# Human IMPDH2 S160del-expressing versus uninjected Xenopus tropicalis tadpoles at stage 41 (HILIC negative mode)

Whole stage 41 Xenopus tropicalis tadpoles that had been injected at the two-cell stage with mRNA for the gain-of-function S160del variant of human IMPDH2 were compared with uninjected siblings. IMPDH2 converts IMP to XMP. Surplus XMP and guanine nucleotides can be degraded via xanthosine or guanine and then xanthine to uric acid.

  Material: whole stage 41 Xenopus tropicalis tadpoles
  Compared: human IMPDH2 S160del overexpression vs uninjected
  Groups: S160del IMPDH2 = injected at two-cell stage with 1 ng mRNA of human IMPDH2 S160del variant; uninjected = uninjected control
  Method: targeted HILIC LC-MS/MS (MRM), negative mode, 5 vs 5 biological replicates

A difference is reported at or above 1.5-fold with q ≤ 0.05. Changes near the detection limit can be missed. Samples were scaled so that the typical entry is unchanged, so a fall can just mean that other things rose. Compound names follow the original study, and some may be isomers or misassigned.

Of 75 compounds tested, 17 were higher and 12 lower in “S160del IMPDH2” than in “uninjected”.

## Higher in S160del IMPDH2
compound	fold
Uric acid	4.7x
2-Hydroxyisobutyric acid or 2-Hydroxybutyric acid	4.6x
Orotic acid	2.7x
Xanthosine	2.7x
Xanthine	2.6x
2-Oxoglutaric acid	2.5x
N-Acetylglutamic acid	2.3x
Homogentisic acid	2.2x
Sorbitol	2x
Itaconic acid	1.9x
N-Acetylglycine	1.9x
cGMP	1.8x
Xanthurenic acid	1.8x
Glucose	1.8x
Citrulline	1.8x
2-Aminoadipic acid	1.8x
N-Acetylserine	1.8x

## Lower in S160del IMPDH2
name	fold
Phosphoserine	2.2x
N-Acetylaspartic acid	2x
Guanidoacetic acid	1.9x
UDP-Glucose	1.9x
Ribulose 5-phosphate	1.7x
Glutathione disulfide	1.7x
Biotin	1.6x
Ribose 5-phosphate	1.6x
Acetylphosphate	1.5x
Hypoxanthine	1.5x
UDP-N-acetylglucosamine	1.5x
2-Phosphoglyceric acid or 3-Phosphoglyceric acid	1.5x

Uric acid, xanthosine and xanthine increase, whereas hypoxanthine falls slightly, pointing to purine flux diverted through the XMP route. Orotic acid, from pyrimidine synthesis, and 2-oxoglutarate also rise. Some of the difference could reflect injection or overexpression in general rather than the variant itself.